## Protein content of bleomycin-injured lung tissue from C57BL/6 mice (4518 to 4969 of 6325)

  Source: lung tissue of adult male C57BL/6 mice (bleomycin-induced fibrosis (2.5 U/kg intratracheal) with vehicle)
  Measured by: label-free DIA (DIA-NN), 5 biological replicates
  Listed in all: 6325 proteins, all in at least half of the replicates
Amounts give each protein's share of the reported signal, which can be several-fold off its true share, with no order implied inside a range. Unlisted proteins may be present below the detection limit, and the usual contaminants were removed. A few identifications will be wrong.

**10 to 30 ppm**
  Alpha- and gamma-adaptin-binding protein p34 (Aagab)
  Mth938 domain-containing protein (Aamdc)
  Retinal-specific phospholipid-transporting ATPase ABCA4 (Abca4)
  ATP-dependent translocase ABCB1 (Abcb1b/Abcb1a)
  ATP-binding cassette sub-family D member 2 (Abcd2)
  Alpha/beta hydrolase domain-containing protein 17B (Abhd17b)
  Peroxisomal acyl-coenzyme A oxidase 2 (Acox2)
  AarF domain-containing protein kinase 1 (Adck1)
  Adenylate cyclase type 4 (Adcy4)
  Beta-adducin (Add2)
  Adhesion G protein-coupled receptor L2 (Adgrl2)
  Adhesion G protein-coupled receptor L4 (Adgrl4)
  Actin filament-associated protein 1-like 2 (Afap1l2)
  ATPase family gene 2 protein homolog A (Afg2a)
  Arf-GAP with GTPase, ANK repeat and PH domain-containing protein 3 (Agap3)
  Fructose-bisphosphate aldolase C (Aldoc)
  Dol-P-Glc:Glc(2)Man(9)GlcNAc(2)-PP-Dol alpha-1,2-glucosyltransferase (Alg10b)
  GDP-Man:Man(3)GlcNAc(2)-PP-Dol alpha-1,2-mannosyltransferase (Alg11)
  Alpha-1,3/1,6-mannosyltransferase ALG2 (Alg2)
  Dolichyl pyrophosphate Glc1Man9GlcNAc2 alpha-1,3-glucosyltransferase (Alg8)
  Anaphase-promoting complex subunit 4 (Anapc4)
  Ankyrin-2 (Ank2)
  Amyloid-beta A4 precursor protein-binding family A member 1 (Apba1)
  Amyloid beta precursor protein binding family B member 2 (Apbb2)
  Adenomatous polyposis coli protein (Apc)
  Amyloid beta precursor like protein 2 (Aplp2)
  Apolipoprotein C-IV (Apoc4)
  Serine/threonine-protein kinase A-Raf (Araf)
  Arfaptin-2 (Arfip2)
  Rho GTPase-activating protein 10 (Arhgap10)
  Rho GTPase-activating protein 23 (Arhgap23)
  Rho GTPase-activating protein 5 (Arhgap5)
  Rho guanine nucleotide exchange factor 26 (Arhgef26)
  AT-rich interactive domain-containing protein 1B (Arid1b)
  Armadillo repeat-containing protein 6 (Armc6)
  Damage-control phosphatase ARMT1 (Armt1)
  Histone chaperone ASF1A (Asf1a)
  Cyclic AMP-dependent transcription factor ATF-7 (Atf7)
  Activating transcription factor 7-interacting protein 1 (Atf7ip)
  Ubiquitin-like protein ATG12 (Atg12)
  Cysteine protease ATG4B (Atg4b)
  Phospholipid-transporting ATPase IF (Atp11b)
  ATP synthase mitochondrial F1 complex assembly factor 2 (Atpaf2)
  Bridge-like lipid transfer protein family member 2 (Bltp2)
  Biotinidase (Btd)
  Phospholipid transfer protein C2CD2L (C2cd2l)
  Adenylyl cyclase-associated protein 2 (Cap2)
  Calpain-5 (Capn5)
  Protein CASC3 (Casc3)
  Coiled-coil domain-containing protein 102A (Ccdc102a)
  Coiled-coil domain-containing protein 141 (Ccdc141)
  Coiled-coil domain-containing protein 43 (Ccdc43)
  Coiled-coil domain-containing protein 9 (Ccdc9)
  Coiled-coil domain-containing protein 91 (Ccdc91)
  SLAM family member 5 (Cd84)
  Serine/threonine-protein kinase MRCK alpha (Cdc42bpa)
  Cdc42 effector protein 2 (Cdc42ep2)
  Cyclin-dependent kinase 1 (Cdk1)
  CDK5 regulatory subunit-associated protein 3 (Cdk5rap3)
  Cyclin-dependent kinase 4 inhibitor C (Cdkn2c)
  Centrosomal protein of 44 kDa (Cep44)
  Centrin-3 (Cetn3)
  Cilia- and flagella-associated protein 418 (Cfap418)
  MICOS complex subunit Mic25 (Chchd6)
  Coiled-coil-helix-coiled-coil-helix domain-containing protein 7 (Chchd7)
  Chitinase domain-containing protein 1 (Chid1)
  Cholinephosphotransferase 1 (Chpt1)
  Claudin-3 (Cldn3)
  C-type lectin domain family 2 member D (Clec2d)
  Calsyntenin-1 (Clstn1)
  COX assembly mitochondrial protein 2 homolog (Cmc2)
  Chemerin-like receptor 1 (Cmklr1)
  Connector enhancer of kinase suppressor of Ras 1 (Cnksr1)
  Metal transporter CNNM3 (Cnnm3)
  Cytochrome c oxidase assembly factor 6 homolog (Coa6)
  Conserved oligomeric Golgi complex subunit 6 (Cog6)
  COMM domain-containing protein 8 (Commd8)
  Cartilage-associated protein (Crtap)
  Quinone oxidoreductase-like protein 2 (Cryzl2)
  Casein kinase I isoform delta (Csnk1d)
  Cystatin E/M (Cst6)
  RNA polymerase-associated protein CTR9 homolog (Ctr9)
  Cytoplasmic tRNA 2-thiolation protein 1 (Ctu1)
  Cullin-4A (Cul4a)
  Cytochrome b-245 chaperone 1 (Cybc1)
  Cyhr1
  mRNA-decapping enzyme 1A (Dcp1a)
  Peroxisomal 2,4-dienoyl-CoA reductase [(3E)-enoyl-CoA-producing] (Decr2)
  DENN domain-containing protein 1A (Dennd1a)
  DENN domain-containing protein 5A (Dennd5a)
  Decreased expression in renal and prostate cancer protein (Derpc)
  Diacylglycerol kinase eta (Dgkh)
  ATP-dependent RNA helicase DHX30 (Dhx30)
  ATP-dependent DNA/RNA helicase DHX36 (Dhx36)
  H/ACA ribonucleoprotein complex subunit DKC1 (Dkc1)
  Dynein axonemal assembly factor 5 (Dnaaf5)
  DnaJ homolog subfamily C member 2 (Dnajc2)
  Dedicator of cytokinesis protein 11 (Dock11)
  Docking protein 3 (Dok3)
  Dynein light chain Tctex-type 3 (Dynlt3)
  Dysferlin (Dysf)
  Enoyl-CoA hydratase domain-containing protein 2, mitochondrial (Echdc2)
  Enhancer of mRNA-decapping protein 3 (Edc3)
  Eukaryotic translation initiation factor 1A, X-chromosomal (Eif1ax)
  Engulfment and cell motility protein 3 (Elmo3)
  Elongator complex protein 4 (Elp4)
  ER membrane protein complex subunit 3 (Emc3)
  Ectonucleotide pyrophosphatase/phosphodiesterase family member 1 (Enpp1)
  Protein EVI2B (Evi2b)
  Exocyst complex component 3 (Exoc3)
  Exosome complex component RRP4 (Exosc2)
  Coagulation factor XIII B chain (F13b)
  Family with sequence similarity 171, member A1 (Fam171a1)
  Protein FAM3C (Fam3c)
  Fatty acyl-CoA reductase 1 (Far1)
  F-box only protein 38 (Fbxo38)
  F-box only protein 7 (Fbxo7)
  Peptidyl-prolyl cis-trans isomerase FKBP11 (Fkbp11)
  Peptidyl-prolyl cis-trans isomerase FKBP1B (Fkbp1b)
  Formin-like protein 3 (Fmnl3)
  Formin-binding protein 4 (Fnbp4)
  Protein FRG1 (Frg1)
  FUN14 domain-containing protein 1 (Fundc1)
  GDP-fucose protein O-fucosyltransferase 4 (Fut11)
  Cyclin-G-associated kinase (Gak)
  Galactose-1-phosphate uridylyltransferase (Galt)
  GRIP and coiled-coil domain-containing protein 1 (Gcc1)
  Gem (Nuclear organelle) associated protein 4 (Gemin4)
  ADP-ribosylation factor-binding protein GGA3 (Gga3)
  GRB10-interacting GYF protein 1 (Gigyf1)
  Golgin subfamily A member 1 (Golga1)
  Glutamate-rich WD repeat-containing protein 1 (Grwd1)
  General transcription factor IIE subunit 2 (Gtf2e2)
  2-hydroxyacyl-CoA lyase 1 (Hacl1)
  Hydroxyacylglutathione hydrolase-like protein (Haghl)
  Protein deacetylase HDAC6 (Hdac6)
  Histone deacetylase 7 (Hdac7)
  HEAT repeat-containing protein 5A (Heatr5a)
  Protein HEG homolog 1 (Heg1)
  Protein Hikeshi (Hikeshi)
  Protein Hook homolog 1 (Hook1)
  Histone PARylation factor 1 (Hpf1)
  Heat shock protein beta-7 (Hspb7)
  Interferon gamma receptor 1 (Ifngr1)
  Intraflagellar transport protein 140 homolog (Ift140)
  Intraflagellar transport protein 172 homolog (Ift172)
  Intraflagellar transport protein 27 homolog (Ift27)
  Intraflagellar transport protein 56 (Ift56)
  Intraflagellar transport protein 57 homolog (Ift57)
  Intraflagellar transport protein 70A2 (Ift70a2/Ift70b)
  Intraflagellar transport protein 74 homolog (Ift74)
  Intraflagellar transport protein 88 homolog (Ift88)
  Insulin-like growth factor 1 receptor (Igf1r)
  Inositol monophosphatase 2 (Impa2)
  Importin-11 (Ipo11)
  Interferon regulatory factor 5 (Irf5)
  Interferon regulatory factor 9 (Irf9)
  Interferon-stimulated 20 kDa exonuclease-like 2 (Isg20l2)
  KICSTOR complex protein ITFG2 (Itfg2)
  Potassium channel tetramerisation domain containing 17 (Kctd17)
  Lysine-specific demethylase 3B (Kdm3b)
  Mast/stem cell growth factor receptor Kit (Kit)
  L-2-hydroxyglutarate dehydrogenase, mitochondrial (L2hgdh)
  Purine nucleoside phosphorylase LACC1 (Lacc1)
  Ribosomal biogenesis protein LAS1L (Las1l)
  Low density lipoprotein receptor adapter protein 1 (Ldlrap1)
  Lipase maturation factor 1 (Lmf1)
  Leiomodin-1 (Lmod1)
  Acyl-CoA:lysophosphatidylglycerol acyltransferase 1 (Lpgat1)
  Low-density lipoprotein receptor-related protein 4 (Lrp4)
  Leucine-rich repeat-containing protein 40 (Lrrc40)
  Large subunit GTPase 1 homolog (Lsg1)
  U6 snRNA-associated Sm-like protein LSm1 (Lsm1)
  Lipolysis-stimulated lipoprotein receptor (Lsr)
  Protein LTV1 homolog (Ltv1)
  Cell growth-regulating nucleolar protein (Lyar)
  Lysophospholipase-like protein 1 (Lyplal1)
  LYR motif-containing protein 4 (Lyrm4)
  E3 ubiquitin-protein transferase MAEA (Maea)
  m-AAA protease-interacting protein 1, mitochondrial (Maip1)
  Dual specificity mitogen-activated protein kinase kinase 3 (Map2k3)
  Mitogen-activated protein kinase kinase kinase 5 (Map3k5)
  Macrophage receptor MARCO (Marco)
  Methyl-CpG-binding domain protein 3 (Mbd3)
  Myelin basic protein (Mbp)
  Mutated in colorectal cancers (Mcc)
  Nuclear protein MDM1 (Mdm1)
  eEF1A lysine and N-terminal methyltransferase (Mettl13)
  Uncharacterized protein C1orf50 homolog (MGI:2140466)
  Splicing factor C9orf78 homolog (MGI:2385132)
  Mid1-interacting protein 1 (Mid1ip1)
  Mortality factor 4-like protein 1 (Morf4l1)
  MAGUK p55 subfamily member 7 (Mpp7)
  Large ribosomal subunit protein uL1m (Mrpl1)
  Large ribosomal subunit protein uL18m (Mrpl18)
  Large ribosomal subunit protein mL40 (Mrpl40)
  Large ribosomal subunit protein uL29m (Mrpl47)
  Small ribosomal subunit protein mS31 (Mrps31)
  Protein misato homolog 1 (Msto1)
  Myosin light chain 3 (Myl3)
  N-acetylated-alpha-linked acidic dipeptidase 2 (Naalad2)
  NAD kinase 2, mitochondrial (Nadk2)
  RNA cytidine acetyltransferase (Nat10)
  Protein NATD1 (Natd1)
  NCK-interacting protein with SH3 domain (Nckipsd)
  NF-kappa-B inhibitor beta (Nfkbib)
  Nuclear transcription factor, X-box binding-like 1 (Nfxl1)
  Nidogen-2 (Nid2)
  NF-kappa-B inhibitor-interacting Ras-like protein 2 (Nkiras2)
  Nucleotide-binding oligomerization domain-containing protein 1 (Nod1)
  Atrial natriuretic peptide receptor 1 (Npr1)
  NAD-capped RNA hydrolase NUDT12 (Nudt12)
  Uridine diphosphate glucose pyrophosphatase NUDT14 (Nudt14)
  U8 snoRNA-decapping enzyme (Nudt16)
  Numb-like protein (Numbl)
  Nuclear pore complex protein Nup153 (Nup153)
  Nuclear pore complex protein Nup160 (Nup160)
  Nucleoporin NUP188 (Nup188)
  Nucleoporin Nup43 (Nup43)
  Oxysterol-binding protein-related protein 2 (Osbpl2)
  H-2 class II histocompatibility antigen, A-U beta chain (P06344)
  p21-activated protein kinase-interacting protein 1 (Pak1ip1)
  Pantothenate kinase 2, mitochondrial (Pank2)
  Poly(ADP-ribose) glycohydrolase (Parg)
  Protein mono-ADP-ribosyltransferase PARP10 (Parp10)
  Poly(rC)-binding protein 3 (Pcbp3)
  Protocadherin gamma-C3 (Pcdhgc3)
  Purkinje cell protein 4-like protein 1 (Pcp4l1)
  Peroxisomal trans-2-enoyl-CoA reductase (Pecr)
  Proline-, glutamic acid- and leucine-rich protein 1 (Pelp1)
  Peroxisomal membrane protein PEX16 (Pex16)
  Pyroglutamyl-peptidase 1 (Pgpep1)
  Phosphatidylinositol 4-kinase type 2-beta (Pi4k2b)
  Phosphoinositide 3-kinase adapter protein 1 (Pik3ap1)
  Phosphatidylinositol 5-phosphate 4-kinase type-2 beta (Pip4k2b)
  PITH domain-containing protein 1 (Pithd1)
  85/88 kDa calcium-independent phospholipase A2 (Pla2g6)
  Pleckstrin homology domain-containing family F member 1 (Plekhf1)
  Placenta-expressed transcript 1 protein (Plet1)
  Phospholipid phosphatase 1 (Plpp1)
  Pleiotropic regulator 1 (Plrg1)
  Plexin-D1 (Plxnd1)
  Podocan (Podn)
  DNA-directed RNA polymerase II subunit GRINL1A (Polr2m)
  Processing of 1, ribonuclease P/MRP family, (S. cerevisiae) (Pop1)
  Liprin-beta-2 (Ppfibp2)
  Protein phosphatase 1 regulatory subunit 1B (Ppp1r1b)
  Serine/threonine-protein phosphatase 4 regulatory subunit 3A (Ppp4r3a)
  Phosphatidylinositol 3,4,5-trisphosphate-dependent Rac exchanger 2 protein (Prex2)
  Protein kinase C alpha type (Prkca)
  Protein kinase C epsilon type (Prkce)
  Pre-mRNA-splicing factor 38A (Prpf38a)
  Proline-rich protein 15 (Prr15)
  Proline-serine-threonine phosphatase-interacting protein 2 (Pstpip2)
  Small ribosomal subunit protein mS39 (Ptcd3)
  Tyrosine-protein phosphatase non-receptor type 2 (Ptpn2)
  Receptor-type tyrosine-protein phosphatase gamma (Ptprg)
  Pyrin and HIN domain-containing protein 1 (Pyhin1)
  Queuine tRNA-ribosyltransferase catalytic subunit 1 (Qtrt1)
  Rab-3A-interacting protein (Rab3ip)
  Rab GTPase-binding effector protein 1 (Rabep1)
  DNA repair protein RAD50 (Rad50)
  Ral GTPase-activating protein subunit alpha-1 (Ralgapa1)
  Ral GTPase-activating protein subunit alpha-2 (Ralgapa2)
  Ras GTPase-activating protein 4 (Rasa4)
  Ras association domain-containing protein 8 (Rassf8)
  RNA-binding protein 26 (Rbm26)
  RNA-binding protein 7 (Rbm7)
  RCC1 and BTB domain-containing protein 2 (Rcbtb2)
  Receptor expression-enhancing protein 1 (Reep1)
  RELT-like protein 1 (Rell1)
  Reticulophagy regulator 3 (Retreg3)
  Inactive rhomboid protein 2 (Rhbdf2)
  Receptor-interacting serine/threonine-protein kinase 2 (Ripk2)
  Ribonuclease H2 subunit C (Rnaseh2c)
  2-5A-dependent ribonuclease (Rnasel)
  Reactive oxygen species modulator 1 (Romo1)
  Replication protein A 14 kDa subunit (Rpa3)
  RNA polymerase II-associated protein 1 (Rpap1)
  Ribosome production factor 2 homolog (Rpf2)
  Regulation of nuclear pre-mRNA domain-containing protein 2 (Rprd2)
  Ras-related GTP-binding protein C (Rragc)
  RWD domain-containing protein 4 (Rwdd4)
  Myotubularin-related protein 13 (Sbf2)
  Secretoglobin family 3A member 2 (Scgb3a2)
  Sodium channel regulatory subunit beta-3 (Scn3b)
  Protein SCO1 homolog, mitochondrial (Sco1)
  N-terminal kinase-like protein (Scyl1)
  Succinate dehydrogenase cytochrome b560 subunit, mitochondrial (Sdhc)
  Selenocysteine insertion sequence-binding protein 2-like (Secisbp2l)
  Sentrin-specific protease 3 (Senp3)
  Selenide, water dikinase 2 (Sephs2)
  Serine hydrolase-like protein (Serhl)
  Pigment epithelium-derived factor (Serpinf1)
  SH2 domain-containing protein 4A (Sh2d4a)
  SH3 domain-binding glutamic acid-rich-like protein 2 (Sh3bgrl2)
  Signal-induced proliferation-associated 1-like protein 3 (Sipa1l3)
  Solute carrier family 12 member 6 (Slc12a6/Slc12a4)
  Mitochondrial glutamate carrier 1 (Slc25a22)
  High affinity copper uptake protein 1 (Slc31a1)
  Y+L amino acid transporter 2 (Slc7a6)
  SAFB-like transcription modulator (Sltm)
  SWI/SNF-related matrix-associated actin-dependent regulator of chromatin subfamily A member 2 (Smarca2)
  Structural maintenance of chromosomes protein 2 (Smc2)
  Serine/threonine-protein kinase SMG1 (Smg1)
  Small integral membrane protein 14 (Smim14)
  Smoothelin-like protein 2 (Smtnl2)
  Sortilin-related receptor (Sorl1)
  Nuclear autoantigen Sp-100 (Sp100)
  Sphingosine kinase 2 (Sphk2)
  Kunitz-type protease inhibitor 1 (Spint1)
  Signal recognition particle 19 kDa protein (Srp19)
  Stromal interaction molecule 2 (Stim2)
  Syntaxin-11 (Stx11)
  Syntaxin-2 (Stx2)
  Symplekin (Sympk)
  SUZ RNA-binding domain-containing (Szrd1)
  TAF15 RNA polymerase II, TATA box binding protein (TBP)-associated factor (Taf15)
  Protein TANC1 (Tanc1)
  Threonine--tRNA ligase, mitochondrial (Tars2)
  TBC1 domain family member 24 (Tbc1d24)
  TBC1 domain family member 8B (Tbc1d8b)
  Serine/threonine-protein kinase TBK1 (Tbk1)
  Transducin beta-like protein 2 (Tbl2)
  Transcobalamin-2 (Tcn2)
  Tissue factor pathway inhibitor (Tfpi)
  TGF-beta receptor type-2 (Tgfbr2)
  tRNA (guanine(6)-N(2))-methyltransferase THUMP3 (Thumpd3)
  Transmembrane protein 106B (Tmem106b)
  Transmembrane protein 126A (Tmem126a)
  TATA element modulatory factor (Tmf1)
  Thioredoxin-related transmembrane protein 2 (Tmx2)
  Target of EGR1 protein 1 (Toe1)
  DNA topoisomerase 3-beta-1 (Top3b)
  Translocating chain-associated membrane protein 1 (Tram1)
  Tripartite motif-containing protein 2 (Trim2)
  E3 ubiquitin-protein ligase TRIM65 (Trim65)
  E3 ubiquitin-protein ligase TRIP12 (Trip12)
  tRNA (guanine(37)-N(1))-methyltransferase (Trmt5)
  Twisted gastrulation protein homolog 1 (Twsg1)
  Thioredoxin domain-containing protein 15 (Txndc15)
  Ubiquitin-associated domain-containing protein 1 (Ubac1)
  UBX domain-containing protein 2B (Ubxn2b)
  Uridine-cytidine kinase 1 (Uck1)
  UDP-glucuronosyltransferase (Ugt1a6b)
  Protein unc-119 homolog A (Unc119)
  RING finger protein unkempt homolog (Unk)
  Ubiquitin carboxyl-terminal hydrolase 16 (Usp16)
  USP6 N-terminal-like protein (Usp6nl)
  WD repeat and FYVE domain-containing protein 1 (Wdfy1)
  WD repeat- and FYVE domain-containing protein 4 (Wdfy4)
  WD repeat-containing protein 18 (Wdr18)
  pre-mRNA 3' end processing protein WDR33 (Wdr33)
  WD repeat-containing protein 54 (Wdr54)
  Protein KIBRA (Wwc1)
  YLP motif-containing protein 1 (Ylpm1)
  YTH domain-containing protein 1 (Ythdc1)
  Zinc finger CCCH type containing 7B (Zc3h7b)
  DBF4-type zinc finger-containing protein 2 homolog (Zdbf2)
  AN1-type zinc finger protein 2B (Zfand2b)
  AN1-type zinc finger protein 3 (Zfand3)
  Zinc finger protein 185 (Znf185)
  DBIRD complex subunit ZNF326 (Znf326)
  Zinc finger protein 428 (Znf428)
  Zinc finger protein 830 (Znf830)
  Zinc-regulated GTPase metalloprotein activator 1 (Zng1)

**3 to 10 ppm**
  Phospholipid-transporting ATPase ABCA1 (Abca1)
  Adhesion G protein-coupled receptor L3 (Adgrl3)
  Alkaline phosphatase, tissue-nonspecific isozyme (Alpl)
  Aminomethyltransferase, mitochondrial (Amt)
  Rho GTPase-activating protein 22 (Arhgap22)
  Rho GTPase-activating protein 30 (Arhgap30)
  Arylsulfatase B (Arsb)
  Asnsd1 upstream reading frame (Asdurf)
  von Willebrand factor A domain-containing protein 5A (AW551984)
  Beta-1,3-glucosyltransferase (B3glct)
  BCL2/adenovirus E1B 19 kDa protein-interacting protein 3-like (Bnip3l)
  Coiled-coil domain-containing protein 8 homolog (Ccdc8)
  Complement decay-accelerating factor, GPI-anchored (Cd55)
  Pre-mRNA-processing factor 17 (Cdc40)
  Cyclin-dependent kinase 14 (Cdk14)
  Cyclin-dependent kinase 2 (Cdk2)
  Cyclin-dependent kinase inhibitor 1C (Cdkn1c)
  Centrosomal protein of 152 kDa (Cep152)
  Acidic mammalian chitinase (Chia)
  Cytosolic iron-sulfur assembly component 3 (Ciao3)
  Protein cordon-bleu (Cobl)
  Aspartate--tRNA ligase, mitochondrial (Dars2)
  DDB1- and CUL4-associated factor 7 (Dcaf7)
  Differentially expressed in FDCP 6 (Def6)
  Protein DENND6A (Dennd6a)
  ATP-dependent RNA helicase DHX58 (Dhx58)
  Dynein, axonemal, heavy chain 9 (Dnah9)
  Dr1-associated corepressor (Drap1)
  Endonuclease G, mitochondrial (Endog)
  Protein eva-1 homolog B (Eva1b)
  Exocyst complex component 3-like protein 4 (Exoc3l4)
  Adrenodoxin, mitochondrial (Fdx1)
  Tyrosine-protein kinase Fer (Fer)
  FAD synthase (Flad1)
  Folate receptor beta (Folr2)
  UAP56-interacting factor (Fyttd1)
  G patch domain-containing protein 11 (Gpatch11)
  Glutathione peroxidase 2 (Gpx2)
  HECT domain E3 ubiquitin protein ligase 4 (Hectd4)
  3'-5' exoribonuclease HELZ2 (Helz2)
  Integrin alpha-9 (Itga9)
  Kinesin-like protein KIF1A (Kif1a/Kif1b)
  Kinesin-like protein KIF3A (Kif3a)
  Kelch-like protein 9 (Klhl9)
  Lymphocyte cytosolic protein 2 (Lcp2)
  DNA ligase 1 (Lig1)
  Mediator of RNA polymerase II transcription subunit 15 (Med15)
  [F-actin]-monooxygenase MICAL2 (Mical2)
  Multiple myeloma tumor-associated protein 2 homolog (Mmtag2)
  Large ribosomal subunit protein mL46 (Mrpl46)
  Small ribosomal subunit protein uS17m (Mrps17)
  Mucin-1 (Muc1)
  NEDD4-binding protein 1 (N4bp1)
  Asparaginyl-tRNA synthetase (Nars2)
  Nephronectin (Npnt)
  Atrial natriuretic peptide receptor 2 (Npr2)
  Neuropilin-2 (Nrp2)
  Nuclear pore membrane glycoprotein 210 (Nup210)
  Nuclear pore complex protein Nup85 (Nup85)
  Oxysterol-binding protein-related protein 1 (Osbpl1a)
  Protein mono-ADP-ribosyltransferase PARP12 (Parp12)
  Prenylcysteine oxidase 1-like (Pcyox1l)
  Peroxisomal targeting signal 1 receptor (Pex5)
  Phosphorylated adapter RNA export protein (Phax)
  Phosphatidylinositol 4,5-bisphosphate 3-kinase catalytic subunit alpha isoform (Pik3ca)
  Peptidyl-prolyl cis-trans isomerase H (Ppih)
  Serine/threonine-protein phosphatase 1 regulatory subunit 10 (Ppp1r10)
  Vitamin K-dependent protein S (Pros1)
  Rap guanine nucleotide exchange factor 2 (Rapgef2)
  Ras-specific guanine nucleotide-releasing factor 2 (Rasgrf2)
  E3 ubiquitin-protein ligase RNF126 (Rnf126)
  Roundabout homolog 4 (Robo4)
  Myotubularin-related protein 5 (Sbf1)
  Scavenger receptor class F member 2 (Scarf2)
  Stromal membrane-associated protein 1 (Smap1)
  Alpha-1-syntrophin (Snta1)
  Spastin (Spast)
  FAST kinase domain-containing protein 4 (Tbrg4)
  Transforming growth factor beta-1 proprotein (Tgfb1)
  Trans-Golgi network integral membrane protein 1 (Tgoln1/Tgoln2)
  Toll-like receptor 2 (Tlr2)
  Tumor necrosis factor receptor superfamily member 1A (Tnfrsf1a)
  Mitochondrial tRNA-specific 2-thiouridylase 1 (Trmu)
  Vesicle transport protein USE1 (Use1)
  Vacuolar protein sorting 13D (Vps13d)
  E3 ubiquitin-protein ligase ZNRF2 (Znrf2)